## Rattus norvegicus Tmem94, Transmembrane protein 94

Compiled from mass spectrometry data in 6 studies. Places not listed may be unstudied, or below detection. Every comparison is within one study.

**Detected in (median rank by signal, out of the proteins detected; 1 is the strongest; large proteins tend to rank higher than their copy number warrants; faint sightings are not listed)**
frontal cortex [rank 2000 of 6700 (1 study)]
hippocampus [rank 4000 of 8500 (2 studies, 3500 to 4500)]
cerebellum molecular layer [rank 3500 of 5100 (1 study)]
neurointermediate lobe of pituitary [rank 5000 of 7800 (1 study)]

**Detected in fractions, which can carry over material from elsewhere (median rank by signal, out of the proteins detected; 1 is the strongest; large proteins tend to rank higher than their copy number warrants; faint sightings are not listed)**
frontal cortex, synaptosomes [rank 1600 of 6700 (1 study)]

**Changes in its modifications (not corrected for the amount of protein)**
S444 phosphorylation (F1LUG5): hyperosmotic stress vs untreated [differentiated rat L6 myotubes]: 2.1× higher (n=3)
S445 phosphorylation (F1LUG5): hyperosmotic stress vs untreated [differentiated rat L6 myotubes]: 1.6× higher (n=3)